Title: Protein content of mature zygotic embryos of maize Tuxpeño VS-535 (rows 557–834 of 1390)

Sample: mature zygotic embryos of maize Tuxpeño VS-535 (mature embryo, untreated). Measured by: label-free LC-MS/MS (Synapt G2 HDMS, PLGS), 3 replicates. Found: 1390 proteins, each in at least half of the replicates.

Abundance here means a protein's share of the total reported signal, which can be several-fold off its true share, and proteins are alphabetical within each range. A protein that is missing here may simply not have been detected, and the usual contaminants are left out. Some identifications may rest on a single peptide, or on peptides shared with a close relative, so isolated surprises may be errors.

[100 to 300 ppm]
- 11S2, 11S globulin seed storage protein 2 [A0A3L6E818]
- A0A1X8LQR7, Uncharacterized protein
- A0A1X8LQR9, Uncharacterized protein
- A0A1X8LR70, Uncharacterized protein
- A0A1X8LRQ5, Uncharacterized protein
- ACT7_8, Actin-7 [A0A3L6FJU1]
- ALDR_0, Aldose reductase [A0A3L6EDT3]
- APX1_2, L-ascorbate peroxidase 1_ cytosolic [A0A3L6F7F8]
- APX1_6, L-ascorbate peroxidase 1_ cytosolic [A0A3L6EST0]
- At3g47520_0, Malate dehydrogenase [A0A317YJN8]
- At3g47520_1, Malate dehydrogenase [A0A3L6EZD8]
- ATPA_1, ATP synthase subunit alpha_ mitochondrial [A0A3L6ENI5]
- B4FC53, Cl27608_1
- B4FI68, Growth-regulating factor
- B4FIT6, aconitate hydratase
- B4FJS6, Ribosomal_L2_C domain-containing protein
- B4FK87, Chitin-binding type-1 domain-containing protein
- B4FNQ0, BSD domain-containing protein
- B4FT47, 14_3_3 domain-containing protein
- B4FV86, Actin-1
- B4FWU5, Uncharacterized protein
- B4FZM3, AAA domain-containing protein
- B6SHX9, Histone H2A
- B6SK79, 60S ribosomal protein L4
- B6SL40, D-3-phosphoglycerate dehydrogenase
- B6SMV7, Triosephosphate isomerase_ cytosolic
- B6SQU6, 60S ribosomal protein L9
- B6SYV0, Histone H3
- B6SZB9, 14-3-3-like protein
- B6T0W1, Histone H2B
- B6T1Y8, 40S ribosomal protein S27a
- B6T3J3, Histone H2A
- B6T3L6, 60S ribosomal protein L4
- B6T440, Adenosylhomocysteinase
- B6T6Q8, S-(hydroxymethyl)glutathione dehydrogenase
- B6T706, Aspartic proteinase oryzasin-1
- B6TBY8, UDP-glucose 6-dehydrogenase
- B6TC12, USP family protein
- B6TC62, S-(hydroxymethyl)glutathione dehydrogenase
- B6TCA2, Acetyl-CoA acetyltransferase_ cytosolic 1
- B6TCZ3, Malate dehydrogenase
- B6TDI1, 14-3-3-like protein
- B6TEL0, Endochitinase A
- B6TFX9, Legumin-like protein
- B6TGB2, Elongation factor 1-gamma 3
- B6TGG2, 2_3-bisphosphoglycerate-independent phosphoglycerate mutase
- B6TS73, 60S ribosomal protein L9
- B6TXR8, Phosphoserine aminotransferase
- B6UHC9, 11-beta-hydroxysteroid dehydrogenase-like 5
- B7ZYP5, UDP-glucose 6-dehydrogenase
- C0P6E1, Uncharacterized protein
- C0PAU9, GTP-binding nuclear protein
- C0PC62, Ketol-acid reductoisomerase, chloroplastic
- C0PLF0, Protein disulfide-isomerase
- C0PM42, Sucrose synthase
- C0PMC5, Ribosomal_L2_C domain-containing protein
- C4J316, D-3-phosphoglycerate dehydrogenase
- C4J938, Ribosomal_L16 domain-containing protein
- C5IHE5, Cytosolic orthophosphate dikinase
- C5IHE6, Cytosolic orthophosphate dikinase
- C5IHE9, Cytosolic orthophosphate dikinase
- C5IHF0, Cytosolic orthophosphate dikinase
- CDC48E_2, Cell division control protein 48 E [A0A3L6EQ66]
- CDC48_2, Cell division cycle protein 48 [A0A317YDV5]
- chiA, Chitinase [B8QUV1]
- CHIA_0, Endochitinase A [A0A3L6FUF5]
- CPN60B1, Chaperonin 60 subunit beta 1_ chloroplastic [A0A3L6EER7]
- FAD6C, 40S ribosomal protein S8 [A0A317YAE0]
- FDH, Alcohol dehydrogenase class-3 [P93629]
- FDH_1, Alcohol dehydrogenase class-3 [A0A3L6EIA5]
- GAPCP1_4, Glyceraldehyde-3-phosphate dehydrogenase GAPCP1_ chloroplastic [A0A317YHI5]
- GSVIVT00034021001_3, 40S ribosomal protein SA [A0A3L6DAR1]
- H2B1_3, Histone H2B [A0A3L6DAD6]
- H2B2_1, Histone H2B [A0A3L6DV47]
- H2B3, Histone H2B [A0A3L6G2I9]
- H32_10, Histone H3 [A0A3L6DI92]
- H4_14, Histone H4 [A0A3L6ETW4]
- H4_4, Histone H4 [A0A3L6DU77]
- HSD5, 11-beta-hydroxysteroid dehydrogenase-like 5 [A0A317YAR6]
- hsp, Hsp70 protein [Q9S986]
- HSP70_9, Heat shock cognate protein [A0A3L6F716]
- LOC100191314, 60S ribosomal protein L4-1 [B4F8D2]
- LOC100191681, 60S ribosomal protein L2 [B4F9R4]
- LOC100192829, Enoyl-[acyl-carrier-protein] reductase [B6TYG2]
- LOC100193663, Malate dehydrogenase [B4FFV3]
- LOC100193743, Malate dehydrogenase [B4FG53]
- LOC100193830, 40S ribosomal protein S8 [B4FGG1]
- LOC100216970, 60S ribosomal protein L12-3 [B4FN19]
- LOC100273118, 40S ribosomal protein S3a [B6UG10]
- LOC100274242, Histone H2B [B4FZQ6]
- LOC100274298, UDP-arabinopyranose mutase 3 [B4G039]
- LOC100277908, Uncharacterized protein [B4FSP6]
- LOC100278319, Cell division control protein 48 homolog D [A0A1D6JNX1]
- LOC100279549, UDP-glucose 6-dehydrogenase [B6T9P0]
- LOC100280456, Glyoxalase family protein superfamily [B6SGF3]
- LOC100280735, D-3-phosphoglycerate dehydrogenase [C0PLN9]
- LOC100280746, 60S ribosomal protein L7a [B4FPB7]
- LOC100280823, Triose phosphate isomerase5 [B6SMQ5]
- LOC100281811, Actin-7 [B6SZ83]
- LOC100282150, Adenosylhomocysteinase [C0PHR4]
- LOC100282352, USP family protein [B4FN17]
- LOC100282418, 60S ribosomal protein L7a [B6T769]
- LOC100282446, Elongation factor 1-gamma 3 [B6T7G7]
- LOC100282847, UDP-glucose 6-dehydrogenase [B7ZYX8]
- LOC100282918, 40S ribosomal protein SA [K7VGZ6]
- LOC100284817, Phosphoserine aminotransferase [B4FRI1]
- LOC100285226, 14-3-3-like protein [B6U284]
- LOC100304315, Aconitate hydratase [A0A1D6PJL0]
- LOC100304441, Dirigent protein [C0HFQ1]
- LOC100382075, 60S ribosomal protein L4-1 [C0P455]
- LOC100382295, UTP--glucose-1-phosphate uridylyltransferase [C0P429]
- LOC100501614, Histone H2B [C4J4M8]
- LOC100502041, Dirigent protein [A0A1D6LHB1]
- LOC100502113, Histone H3 [B6TTP0]
- LOC101202696, Thiolase1 [B4FSN1]
- LOC103626054, Histone H4 [A0A1D6GLQ7]
- LOC103629234, Histone H2A [A0A1D6LHK9]
- LOC103633247, Ubiquitin fusion protein [B6SHW9]
- LOC103636448, Histone H3 [B6SIV8]
- LOC103639569, Cell division control protein 48 homolog D [K7VQA7]
- LOC103643291, 14-3-3-like protein [B6SRI4]
- LOC103652717, Heat shock 70 kDa protein 3 [K7TQM1]
- LOC542185, Chaperonin 60 subunit beta 2 chloroplastic [C0P530]
- LOC542341, 40S ribosomal protein S8 [C0PCV2]
- LOC542364, ADH_zinc_N domain-containing protein [B4FWA9]
- LOC542438, Cysteine synthase [B8A377]
- LOC542578, 2_3-bisphosphoglycerate-independent phosphoglycerate mutase [B8A306]
- Maz56, Actin [P93639]
- Maz63, Actin [P93638]
- Maz83, Actin [P93636]
- Maz89, Actin [P93634]
- Maz95, Actin [P93633]
- mips2, Inositol-3-phosphate synthase isozyme 1 [A1JUJ0]
- NDPK1, Nucleoside diphosphate kinase [A0A317Y448]
- Os02g0220500_1, Elongation factor 1-gamma 2 [A0A3L6E6H8]
- Os08g0327400, Enoyl-[acyl-carrier-protein] reductase [A0A3L6F248]
- P30755, Histone H2B.1
- P30792, 2,3-bisphosphoglycerate-independent phosphoglycerate mutase
- P54348, Histone H2B.5
- P80608, Cysteine synthase
- PDIL1-2, Protein disulfide-isomerase [Q5EUE0]
- PDI_3, Protein disulfide-isomerase [A0A3L6FZX5]
- PEPC_0, Phosphoenolpyruvate carboxylase 1 [A0A3L6F0V0]
- PEPC_1, Phosphoenolpyruvate carboxylase 1 [A0A3L6ELM6]
- PGDH1_2, D-3-phosphoglycerate dehydrogenase [A0A3L6GEL4]
- PGMC2_4, Phosphoglucomutase_ cytoplasmic 2 [A0A3L6EFR0]
- PMGI_4, 2_3-bisphosphoglycerate-independent phosphoglycerate mutase [A0A3L6DPC2]
- PMGI_7, 2_3-bisphosphoglycerate-independent phosphoglycerate mutase [A0A3L6FFF6]
- Ppc1C, Phosphoenolpyruvate carboxylase [Q9SAZ6]
- PSAT1, Phosphoserine aminotransferase [A0A317YJB5]
- Q41767, Adh2-N protein
- Q43261, Histone H2B.3
- Q43273, Superoxide dismutase
- Q6PLR9, 14-3-3-like protein
- Q9LKY5, Tubulin alpha chain
- Q9ZPJ5, GTP-binding nuclear protein
- RAN2_0, GTP-binding nuclear protein [A0A3L6FAJ9]
- RPL12A, 60S ribosomal protein L12-1 [A0A3L6EQT9]
- RPL12_4, 60S ribosomal protein L12 [A0A3L6F2P9]
- RPL12_5, 60S ribosomal protein L12 [A0A3L6FYG1]
- RPL12_6, 60S ribosomal protein L12 [A0A3L6G2H7]
- RPL4A_0, 60S ribosomal protein L4-1 [A0A3L6EUQ9]
- RPL4A_1, 60S ribosomal protein L4-1 [A0A3L6FXT1]
- RPL4A_3, 60S ribosomal protein L4-1 [A0A317YEG7]
- RPL8_1, 60S ribosomal protein L8 [A0A3L6FIZ5]
- RPL9_0, 60S ribosomal protein L9 [A0A3L6DGY6]
- RPL9_1, 60S ribosomal protein L9 [A0A3L6E855]
- RPS27AA, Ubiquitin-40S ribosomal protein S27a-1 [A0A3L6DVG0]
- RPS3A_1, 40S ribosomal protein S3a [A0A3L6DBP5]
- RPS5B, 40S ribosomal protein S5-2 [A0A3L6EIP1]
- RPS8, Small ribosomal subunit protein eS8 [Q08069]
- RPS8_0, 40S ribosomal protein S8 [A0A3L6F6B3]
- RUBB_1, RuBisCO large subunit-binding protein subunit beta_ chloroplastic [A0A3L6EXQ7]
- SAHH, Adenosylhomocysteinase [A0A3L6F3K9]
- SALT_1, Dirigent protein [A0A3L6E7K0]
- SODA.1, Superoxide dismutase [Mn] 3.2, mitochondrial [P41978]
- SODA.2, Superoxide dismutase [Mn] 3.3, mitochondrial [P41979]
- SODA.4, Superoxide dismutase [Mn] 3.1, mitochondrial [P09233]
- TUBB2_2, Tubulin beta chain [A0A3L6DW38]
- TUBB2_3, Tubulin beta chain [A0A317Y6R5]
- TUBB2_4, Tubulin beta chain [A0A3L6DKH6]
- TUBB3_1, Tubulin beta-3 chain [A0A3L6EKA4]
- TUBB7_0, Tubulin beta chain [A0A317YBV1]
- TUBB7_1, Tubulin beta chain [A0A3L6E6A6]
- TUBB7_2, Tubulin beta chain [A0A3L6EHQ9]
- Ub-CEP52-2_2, Ubiquitin-60S ribosomal protein L40-2 [A0A317YK05]
- UBF9, Ubiquitin-ribosomal protein eS31 fusion protein [P27923]
- UBF9_1, Ubiquitin-40S ribosomal protein S27a [A0A3L6EEF2]
- UGD5_0, UDP-glucose 6-dehydrogenase [A0A317Y968]
- UGD5_1, UDP-glucose 6-dehydrogenase 5 [A0A3L6EK18]
- UGPA_3, UTP--glucose-1-phosphate uridylyltransferase [A0A3L6ESA4]
- UPTG, Probable UDP-arabinopyranose mutase 1 [P80607]
- UPTG_0, Alpha-1_4-glucan-protein synthase [A0A317YCM1]
- ZEAMMB73_Zm00001d006651, Tubulin alpha chain [A0A1D6EZF6]
- ZEAMMB73_Zm00001d007301, Protein disulfide-isomerase [A0A1D6F5C2]
- ZEAMMB73_Zm00001d007824, 60S ribosomal protein L4-1 [B4FVJ0]
- ZEAMMB73_Zm00001d008437, Protein MEI2-like 1 [A0A1D6FCY6]
- ZEAMMB73_Zm00001d009990, Superoxide dismutase [A0A1D6FNG1]
- ZEAMMB73_Zm00001d010275, Tubulin beta chain [A0A1D6FQ69]
- ZEAMMB73_Zm00001d011125, Putative USP family protein [K7V2N6]
- ZEAMMB73_Zm00001d012518, 2_3-bisphosphoglycerate-independent phosphoglycerate mutase [A0A1D6G992]
- ZEAMMB73_Zm00001d012556, Tubulin beta chain [A0A1D6G9S6]
- ZEAMMB73_Zm00001d013076, 60S ribosomal protein L4-1 [B4F9G0]
- ZEAMMB73_Zm00001d013410, Actin-1 [A0A1D6GJ11]
- ZEAMMB73_Zm00001d013777, Myb-like domain-containing protein [A0A1D6GM13]
- ZEAMMB73_Zm00001d014393, Aspartic proteinase A1 [A0A1D6GSX3]
- ZEAMMB73_Zm00001d016118, ATP synthase subunit 1 [A0A1D6H5I4]
- ZEAMMB73_Zm00001d016166, Phosphoenolpyruvate carboxylase2 [A0A1D6H603]
- ZEAMMB73_Zm00001d017434, 14-3-3-like protein GF14 nu [A0A1Q1A8W7]
- ZEAMMB73_Zm00001d018468, S-(hydroxymethyl)glutathione dehydrogenase [B4F8B9]
- ZEAMMB73_Zm00001d018856, 14-3-3-like protein GF14 nu [A0A1D6HSR2]
- ZEAMMB73_Zm00001d018957, 60S ribosomal protein L4-1 [A0A1D6HTM2]
- ZEAMMB73_Zm00001d019926, Enoyl-[acyl-carrier-protein] reductase [A0A1D6I134]
- ZEAMMB73_Zm00001d021885, Triose phosphate isomerase1 [A0A1D6IHH8]
- ZEAMMB73_Zm00001d026295, Uncharacterized protein [A0A1D6JE74]
- ZEAMMB73_Zm00001d027295, Tubulin beta chain [A0A1D6JK40]
- ZEAMMB73_Zm00001d027558, Aconitate hydratase 1 [A0A1D6JN03]
- ZEAMMB73_Zm00001d027707, Cell division control protein 48 homolog D [A0A1D6JNX2]
- ZEAMMB73_Zm00001d031136, Cysteine synthase2 [A0A1D6KGP0]
- ZEAMMB73_Zm00001d031212, Thiolase1 [A0A1D6KGY0]
- ZEAMMB73_Zm00001d033128, 60S ribosomal protein L10-3 [B6T5B9]
- ZEAMMB73_Zm00001d033174, Golgi associated protein-like protein [B4FQX1]
- ZEAMMB73_Zm00001d033357, 14-3-3-like protein GF14 nu [A0A1D6KXY2]
- ZEAMMB73_Zm00001d034022, Tubulin beta chain [A0A1D6L4K1]
- ZEAMMB73_Zm00001d034421, Actin-7 [A0A1R3MNR4]
- ZEAMMB73_Zm00001d034801, 11-beta-hydroxysteroid dehydrogenase-like 5 [A0A1D6LBF9]
- ZEAMMB73_Zm00001d035558, Dirigent protein [A0A1D6LH65]
- ZEAMMB73_Zm00001d035561, Dirigent protein [B4FV87]
- ZEAMMB73_Zm00001d035562, Jacalin-type lectin domain-containing protein [A0A1D6LHB2]
- ZEAMMB73_Zm00001d035626, SapB_2 domain-containing protein [A0A1D6LHM3]
- ZEAMMB73_Zm00001d035901, 60S ribosomal protein L9 [B6SI39]
- ZEAMMB73_Zm00001d035937, Chaperonin 60 subunit beta 2 chloroplastic [A0A1D6LJS9]
- ZEAMMB73_Zm00001d036959, Elongation factor gamma1 [A0A1D6LSP2]
- ZEAMMB73_Zm00001d037278, Phosphofructose kinase1 [A0A1D6LW53]
- ZEAMMB73_Zm00001d037573, USP family protein [A0A1D6LZ57]
- ZEAMMB73_Zm00001d037859, Superoxide dismutase [A0A1D6M166]
- ZEAMMB73_Zm00001d038806, Chaperone protein ClpB1 [A0A1D6MAR6]
- ZEAMMB73_Zm00001d039042, 14-3-3-like protein GF14 nu [A0A1D6MD05]
- ZEAMMB73_Zm00001d039089, Malate dehydrogenase [A0A1D6MDI3]
- ZEAMMB73_Zm00001d039090, GTP-binding nuclear protein [A0A1D6MDI4]
- ZEAMMB73_Zm00001d039091, GTP-binding nuclear protein [A0A1D6MDI8]
- ZEAMMB73_Zm00001d040584, ATP-dependent DNA helicase [A0A1D6MRJ7]
- ZEAMMB73_Zm00001d044057, ATP-dependent DNA helicase [A0A1D6QS98]
- ZEAMMB73_Zm00001d044754, Pyrophosphate--fructose 6-phosphate 1-phosphotransferase subunit beta 2 [A0A1D6NR89]
- ZEAMMB73_Zm00001d045293, Aspartic proteinase A1 [A0A1D6NV29]
- ZEAMMB73_Zm00001d045544, Chaperonin 60 subunit beta 2 chloroplastic [A0A1D6NWP6]
- ZEAMMB73_Zm00001d045577, 60S ribosomal protein L9-1 [C4JBF5]
- ZEAMMB73_Zm00001d046352, Elongation factor 1-gamma 3 [A0A1D6P279]
- ZEAMMB73_Zm00001d046996, Tubulin beta chain [A0A1D6P5U4]
- ZEAMMB73_Zm00001d048158, 40S ribosomal protein S3a [A0A1D6PI62]
- ZEAMMB73_Zm00001d048201, Inositol-3-phosphate synthase isozyme 1 [A0A1D6PIG1]
- ZEAMMB73_Zm00001d048409, Cell division control protein 48 homolog D [A0A1D6PJZ1]
- ZEAMMB73_Zm00001d048491, Histone H2B [A0A1D6PKZ8]
- ZEAMMB73_Zm00001d048687, Heat shock 70 kDa protein 3 [A0A1D6PNI7]
- ZEAMMB73_Zm00001d049234, Serine hydroxymethyltransferase [K7TSD2]
- ZEAMMB73_Zm00001d051769, L-ascorbate peroxidase 2 cytosolic [A0A1D6Q9R4]
- ZEAMMB73_Zm00001d053453, Phosphoenolpyruvate carboxylase isoform 1 [A0A1D6QPS9]
- ZEAMMB73_Zm00001d053630, 40S ribosomal protein S8 [B4FE90]
- ZEAMMB73_Zm00001d054089, Putative TCP-1/cpn60 chaperonin family protein isoform 1 [K7UGR2]
- Zm00014a_001064, 14-3-3-like protein GF14-C [A0A317Y470]
- Zm00014a_001578, RuBisCO large subunit-binding protein subunit beta_ chloroplastic [A0A3L6DCR4]
- Zm00014a_003497, Acetyl-CoA acetyltransferase_ cytosolic 1 [A0A317YB44]
- Zm00014a_009241, 40S ribosomal protein S3-3 [A0A3L6G872]
- Zm00014a_011080, Usp domain-containing protein [A0A3L6DMP5]
- Zm00014a_013916, Aconitate hydratase [A0A3L6DC48]
- Zm00014a_014851, Putative aconitate hydratase_ cytoplasmic [A0A317Y6F2]
- Zm00014a_014906, Superoxide dismutase [A0A3L6DNT3]
- Zm00014a_015572, 14-3-3-like protein GF14-C [A0A3L6EYY9]
- Zm00014a_017998, 40S ribosomal protein S3a [A0A3L6DBM4]
- Zm00014a_024934, Alpha-1_4-glucan-protein synthase [A0A3L6EVD2]
- Zm00014a_026173, 60S ribosomal protein L7a-2 [A0A3L6G1Y6]
- Zm00014a_027682, Actin-1 [A0A3L6FQH0]
- Zm00014a_029283, Dirigent protein [A0A3L6EAD8]
- Zm00014a_029284, Dirigent protein [A0A3L6E7J6]
- Zm00014a_030129, Tubulin alpha chain [A0A3L6E2X4]
- Zm00014a_034839, Uncharacterized protein YsfE [A0A317YJF2]
- Zm00014a_035960, Usp domain-containing protein [A0A3L6ECB5]
- Zm00014a_037411, Cysteine synthase [A0A317Y5U6]